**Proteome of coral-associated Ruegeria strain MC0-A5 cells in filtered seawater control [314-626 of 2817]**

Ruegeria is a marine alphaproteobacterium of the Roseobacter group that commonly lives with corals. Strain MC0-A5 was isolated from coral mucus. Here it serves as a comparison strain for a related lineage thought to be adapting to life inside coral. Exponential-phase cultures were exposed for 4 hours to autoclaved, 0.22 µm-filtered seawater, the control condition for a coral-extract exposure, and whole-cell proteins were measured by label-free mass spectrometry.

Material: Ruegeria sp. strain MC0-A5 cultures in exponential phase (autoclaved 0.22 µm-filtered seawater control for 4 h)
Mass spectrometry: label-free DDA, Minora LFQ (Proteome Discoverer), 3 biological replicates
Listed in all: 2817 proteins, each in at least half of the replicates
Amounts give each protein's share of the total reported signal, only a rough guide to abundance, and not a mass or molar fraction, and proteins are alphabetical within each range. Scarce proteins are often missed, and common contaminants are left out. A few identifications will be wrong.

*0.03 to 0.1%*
A5_00025 – hypothetical protein
A5_00048 – DNA gyrase subunit B
A5_00052 – Beta sliding clamp
A5_00055 – 30S ribosomal protein S20
A5_00056 – putative enoyl-CoA hydratase echA8
A5_00060 – Beta-ketothiolase BktB
A5_00107 – Motility protein B
A5_00116 – hypothetical protein
A5_00171 – Chaperone protein ClpB
A5_00187 – hypothetical protein
A5_00231 – 2-hydroxy-3-oxopropionate reductase
A5_00358 – Glutathione hydrolase proenzyme
A5_00359 – Universal stress protein F
A5_00427 – Transcription termination factor Rho
A5_00432 – Chromosome-partitioning protein ParB
A5_00436 – Ribonuclease PH
A5_00472 – Protein translocase subunit SecA
A5_00569 – S-(hydroxymethyl)glutathione dehydrogenase
A5_00580 – hypothetical protein
A5_00603 – Heme-binding protein A
A5_00618 – hypothetical protein
A5_00626 – putative sugar-binding periplasmic protein
A5_00640 – hypothetical protein
A5_00659 – Ribokinase
A5_00665 – 3-succinoylsemialdehyde-pyridine dehydrogenase
A5_00671 – Polyribonucleotide nucleotidyltransferase
A5_00678 – 30S ribosomal protein S15
A5_00696 – putative zinc protease
A5_00731 – Urocanate hydratase
A5_00738 – hypothetical protein
A5_00765 – Putrescine--pyruvate aminotransferase
A5_00825 – Putative anti-sigma factor antagonist
A5_00850 – 4-hydroxy-tetrahydrodipicolinate synthase
A5_00861 – hypothetical protein
A5_00877 – hypothetical protein
A5_00911 – 30S ribosomal protein S12
A5_00913 – Elongation factor G
A5_00924 – 50S ribosomal protein L2
A5_00933 – 30S ribosomal protein S17
A5_00950 – 30S ribosomal protein S11
A5_01182 – Translation initiation factor IF-1
A5_01214 – 50S ribosomal protein L31
A5_01215 – 50S ribosomal protein L19
A5_01243 – 2-aminoadipate transaminase
A5_01294 – Phosphoenolpyruvate carboxykinase (ATP)
A5_01417 – hypothetical protein
A5_01439 – hypothetical protein
A5_01493 – putative bifunctional SAT/APS kinase
A5_01515 – Carbamoyl-phosphate synthase large chain
A5_01558 – Bifunctional protein PutA
A5_01572 – D-glycerate 2-kinase
A5_01619 – Transcriptional regulatory protein PmpR
A5_01715 – Guanidinobutyrase
A5_01748 – Uracil phosphoribosyltransferase
A5_01806 – hypothetical protein
A5_01850 – Cold shock protein CspA
A5_01891 – hypothetical protein
A5_01899 – Modulator of FtsH protease HflK
A5_01906 – Signal recognition particle receptor FtsY
A5_01919 – hypothetical protein
A5_01927 – Glycine--tRNA ligase beta subunit
A5_01937 – Ketol-acid reductoisomerase (NADP(+))
A5_01941 – Serine-pyruvate aminotransferase
A5_01993 – Oligoendopeptidase F, plasmid
A5_01997 – hypothetical protein
A5_02006 – 4-hydroxyphenylpyruvate dioxygenase
A5_02216 – Putative 3-oxopropanoate dehydrogenase
A5_02225 – Transketolase 1
A5_02233 – hypothetical protein
A5_02239 – Cytochrome c-type biogenesis protein CcmE
A5_02285 – 3-hydroxyacyl-[acyl-carrier-protein] dehydratase FabZ
A5_02303 – 2,3-dehydroadipyl-CoA hydratase
A5_02310 – Leucine-, isoleucine-, valine-, threonine-, and alanine-binding protein
A5_02317 – hypothetical protein
A5_02346 – Protein phosphotransferase ChpT
A5_02361 – Acyl-CoA dehydrogenase
A5_02374 – Phospho-2-dehydro-3-deoxyheptonate aldolase
A5_02383 – hypothetical protein
A5_02410 – Protein RecA
A5_02418 – hypothetical protein
A5_02473 – Glutamate--tRNA ligase
A5_02483 – Phosphoribosylformylglycinamidine cyclo-ligase
A5_02506 – hypothetical protein
A5_02554 – hypothetical protein
A5_02557 – Sec-independent protein translocase protein TatA
A5_02601 – Enolase
A5_02659 – hypothetical protein
A5_02698 – hypothetical protein
A5_02708 – Dihydrolipoyllysine-residue acetyltransferase component of pyruvate dehydrogenase complex
A5_02742 – Protein YceI
A5_02754 – Glutamine synthetase
A5_02772 – Aconitate hydratase A
A5_02787 – Serine--tRNA ligase
A5_02792 – hypothetical protein
A5_02829 – hypothetical protein
A5_02844 – Glutamate dehydrogenase
A5_02864 – putative phosphite transport system-binding protein PtxB
A5_02991 – hypothetical protein
A5_03160 – D-alanyl-D-alanine carboxypeptidase DacC
A5_03191 – NADH-quinone oxidoreductase chain 3
A5_03212 – Outer membrane protein W
A5_03322 – Glucose-6-phosphate 1-dehydrogenase
A5_03356 – putative succinyl-CoA:3-ketoacid coenzyme A transferase subunit B
A5_03359 – hypothetical protein
A5_03360 – Type 3 secretion system secretin
A5_03377 – ATP-dependent zinc metalloprotease FtsH
A5_03380 – Peptidoglycan-associated lipoprotein
A5_03381 – Tol-Pal system protein TolB
A5_03452 – S-adenosylmethionine synthase
A5_03464 – 3-oxoacyl-[acyl-carrier-protein] synthase 1
A5_03478 – hypothetical protein
A5_03509 – Phenylacetate-coenzyme A ligase
A5_03517 – 1,2-phenylacetyl-CoA epoxidase, subunit A
A5_03589 – hypothetical protein
A5_03594 – Cell shape-determining protein MreB
A5_03600 – Dipeptidyl carboxypeptidase
A5_03617 – Tryptophan--tRNA ligase
A5_03641 – Trans-acting regulatory protein HvrA
A5_03660 – 2-oxoglutarate dehydrogenase E1 component
A5_03669 – hypothetical protein
A5_03680 – Cyclic di-GMP phosphodiesterase PdeF
A5_03691 – Beta-barrel assembly-enhancing protease
A5_03695 – Transcription elongation factor GreA
A5_03703 – hypothetical protein
A5_03735 – Polyphosphate:NDP phosphotransferase 1
A5_03782 – hypothetical protein
A5_03786 – Acetyl-coenzyme A carboxylase carboxyl transferase subunit alpha
A5_03921 – hypothetical protein
A5_03924 – UDP-glucose 4-epimerase
A5_04018 – Alpha-D-ribose 1-methylphosphonate 5-triphosphate synthase subunit PhnG
A5_04023 – Alpha-D-ribose 1-methylphosphonate 5-triphosphate synthase subunit PhnL
A5_04026 – Alpha-D-ribose 1-methylphosphonate 5-triphosphate diphosphatase
A5_04027 – hypothetical protein
A5_04095 – Bifunctional aspartate aminotransferase and L-aspartate beta-decarboxylase
A5_04116 – UDP-N-acetyl-2-amino-2-deoxy-D-glucuronate oxidase
A5_04138 – hypothetical protein
A5_04141 – hypothetical protein
A5_04150 – S-formylglutathione hydrolase
A5_04157 – Acetyl-coenzyme A carboxylase carboxyl transferase subunit beta
A5_04163 – hypothetical protein
A5_04171 – Na(+)-translocating NADH-quinone reductase subunit F
A5_04176 – Na(+)-translocating NADH-quinone reductase subunit A
A5_04187 – Histidine-binding periplasmic protein
B4_00211 – 50S ribosomal protein L18
B4_00213 – 50S ribosomal protein L30
B4_01535 – Fructose-1,6-bisphosphatase class 2
B4_01600 – Periplasmic serine endoprotease DegP
B4_01671 – Oligoendopeptidase F, plasmid
B4_01691 – O-acetyl-L-homoserine sulfhydrylase
B4_01706 – Formylaminopyrimidine-binding protein
B4_01881 – Putative 3-oxopropanoate dehydrogenase
B4_02031 – Phosphate-specific transport system accessory protein PhoU
B4_02082 – Alanine--tRNA ligase
B4_02165 – LexA repressor
B4_02418 – hypothetical protein
B4_02434 – Succinyl-diaminopimelate desuccinylase
B4_02502 – hypothetical protein
B4_02538 – Sec translocon accessory complex subunit YajC
B4_02565 – hypothetical protein
B4_02700 – Biotin carboxyl carrier protein of acetyl-CoA carboxylase
B4_02828 – Peptidoglycan-associated lipoprotein
B4_02916 – 3-oxoacyl-[acyl-carrier-protein] synthase 1
B4_03544 – 3-succinoylsemialdehyde-pyridine dehydrogenase
B4_03717 – Phenylalanine--tRNA ligase alpha subunit
B4_03890 – 2-oxoglutarate dehydrogenase E1 component
B4_04359 – Protein translocase subunit SecA
B4_04467 – Adenosylhomocysteinase
B4_04715 – Transcription termination/antitermination protein NusA
BG7_00058 – Ribosome-recycling factor
BG7_01582 – Cold shock protein CspA
BG7_01625 – Fe/S biogenesis protein NfuA
BG7_02454 – 30S ribosomal protein S15
BG7_02701 – 30S ribosomal protein S14
BG7_02788 – hypothetical protein
BG7_03210 – hypothetical protein
BG7_03536 – hypothetical protein
BG7_04088 – hypothetical protein

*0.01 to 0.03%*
A5_00264 – Branched-chain-amino-acid aminotransferase
A5_00266 – Transcriptional regulatory protein OmpR
A5_00276 – Periplasmic nitrate reductase, electron transfer subunit
A5_00467 – Chaperone protein DnaK
A5_00468 – Chaperone protein DnaJ
A5_00483 – hypothetical protein
A5_00530 – AMP nucleosidase
A5_00536 – Protein YeeZ
A5_00551 – 5-deoxy-glucuronate isomerase
A5_00684 – Ribosome-binding factor A
A5_00695 – hypothetical protein
A5_00714 – hypothetical protein
A5_00795 – Metalloprotease PmbA
A5_00804 – Leucine--tRNA ligase
A5_00805 – hypothetical protein
A5_00817 – LL-diaminopimelate aminotransferase
A5_00826 – Acetyl-CoA acetyltransferase
A5_00888 – hypothetical protein
A5_00902 – Ubiquinone biosynthesis O-methyltransferase, mitochondrial
A5_00904 – 50S ribosomal protein L10
A5_00906 – DNA-directed RNA polymerase subunit beta
A5_00907 – DNA-directed RNA polymerase subunit beta'
A5_00940 – 50S ribosomal protein L18
A5_00974 – 50S ribosomal protein L34
A5_01017 – Adaptive-response sensory-kinase SasA
A5_01185 – hypothetical protein
A5_01189 – Aerobic cobaltochelatase subunit CobS
A5_01201 – Metallothiol transferase FosB
A5_01311 – hypothetical protein
A5_01333 – Bacterioferritin
A5_01398 – hypothetical protein
A5_01413 – Putative 2-hydroxyacid dehydrogenase
A5_01477 – hypothetical protein
A5_01520 – Aspartate--tRNA(Asp/Asn) ligase
A5_01546 – hypothetical protein
A5_01576 – hypothetical protein
A5_01579 – hypothetical protein
A5_01586 – hypothetical protein
A5_01654 – hypothetical protein
A5_01736 – Serine hydroxymethyltransferase 2
A5_01754 – Putative acyltransferase
A5_01799 – hypothetical protein
A5_01851 – putative protein
A5_01863 – hypothetical protein
A5_01864 – Poly(3-hydroxyalkanoate) polymerase subunit PhaC
A5_01902 – Periplasmic serine endoprotease DegP
A5_01940 – hypothetical protein
A5_02008 – 26 kDa periplasmic immunogenic protein
A5_02013 – NAD-dependent dihydropyrimidine dehydrogenase subunit PreT
A5_02014 – NAD-dependent dihydropyrimidine dehydrogenase subunit PreA
A5_02038 – Iron-sulfur cluster carrier protein
A5_02042 – DNA polymerase III PolC-type
A5_02102 – Cysteine desulfurase
A5_02175 – Flavodoxin/ferredoxin--NADP reductase
A5_02208 – putative 3-hydroxyisobutyrate dehydrogenase
A5_02286 – Acyl-[acyl-carrier-protein]--UDP-N-acetylglucosamine O-acyltransferase
A5_02291 – hypothetical protein
A5_02372 – hypothetical protein
A5_02385 – hypothetical protein
A5_02405 – GTP-binding protein TypA/BipA
A5_02471 – LexA repressor
A5_02580 – Protein tas
A5_02621 – putative oxidoreductase
A5_02625 – hypothetical protein
A5_02678 – Peptide chain release factor RF2
A5_02703 – Phosphoglycerate kinase
A5_02738 – 3-oxoacyl-[acyl-carrier-protein] reductase FabG
A5_02739 – Malonyl CoA-acyl carrier protein transacylase
A5_02745 – 30S ribosomal protein S18
A5_02747 – hypothetical protein
A5_02753 – Nitrogen regulatory protein P-II
A5_02766 – Adenylosuccinate lyase
A5_02810 – hypothetical protein
A5_02815 – hypothetical protein
A5_02823 – Transcription antitermination protein NusB
A5_02834 – hypothetical protein
A5_02852 – Homoserine dehydrogenase
A5_02853 – Fructose-1,6-bisphosphatase class 2
A5_03009 – hypothetical protein
A5_03078 – Periplasmic murein peptide-binding protein
A5_03213 – Acyl-CoA dehydrogenase, short-chain specific
A5_03243 – Malate synthase G
A5_03266 – Biotin carboxyl carrier protein of acetyl-CoA carboxylase
A5_03309 – hypothetical protein
A5_03323 – Phosphoenolpyruvate-dependent phosphotransferase system
A5_03352 – Metalloprotease TldD
A5_03354 – DNA topoisomerase 1
A5_03387 – Holliday junction ATP-dependent DNA helicase RuvB
A5_03425 – Outer membrane protein assembly factor BamA
A5_03465 – Enoyl-[acyl-carrier-protein] reductase
A5_03499 – Fatty acid oxidation complex subunit alpha
A5_03554 – hypothetical protein
A5_03585 – Ribonuclease BN
A5_03591 – 2-isopropylmalate synthase
A5_03608 – hypothetical protein
A5_03623 – Fe/S biogenesis protein NfuA
A5_03686 – hypothetical protein
A5_03764 – Porphobilinogen deaminase
A5_03780 – hypothetical protein
A5_03794 – hypothetical protein
A5_03930 – hypothetical protein
A5_03940 – hypothetical protein
A5_04022 – Putative phosphonates utilization ATP-binding protein PhnK
A5_04075 – UTP--glucose-1-phosphate uridylyltransferase
A5_04118 – UDP-N-acetylglucosamine 4-epimerase
A5_04128 – Glutathione-binding protein GsiB
A5_04139 – Serine/threonine-protein kinase PknD
A5_04267 – Cyclohexadienyl dehydratase
A5_04306 – Lactate-binding periplasmic protein
B4_00679 – putative bifunctional SAT/APS kinase
B4_00834 – Acetyl-coenzyme A carboxylase carboxyl transferase subunit beta
B4_01005 – 50S ribosomal protein L33
B4_01151 – Glutamine transport ATP-binding protein GlnQ
B4_01427 – NADH-quinone oxidoreductase subunit D
B4_01686 – 4-hydroxyphenylpyruvate dioxygenase
B4_01836 – Carbon monoxide dehydrogenase large chain
B4_02307 – cytosol aminopeptidase
B4_02707 – ATP-dependent Clp protease ATP-binding subunit ClpX
B4_02829 – Tol-Pal system protein TolB
B4_02903 – S-adenosylmethionine synthase
B4_02981 – putative 3-hydroxybutyryl-CoA dehydrogenase
B4_03092 – hypothetical protein
B4_03382 – Bacterioferritin
B4_03387 – Carboxynorspermidine synthase
B4_03489 – NAD/NADP-dependent betaine aldehyde dehydrogenase
B4_03999 – Lysine--tRNA ligase
B4_04286 – UTP--glucose-1-phosphate uridylyltransferase
B4_04435 – Protein-export protein SecB
B4_04528 – Catalase-peroxidase
B4_04553 – Aspartate-semialdehyde dehydrogenase 2
B4_04560 – HTH-type transcriptional regulator GntR
B4_04726 – Beta-ketothiolase BktB
B4_04848 – Glycine dehydrogenase (decarboxylating)
BG7_02716 – 50S ribosomal protein L15
BG7_03181 – Acylamidase
BG7_04278 – hypothetical protein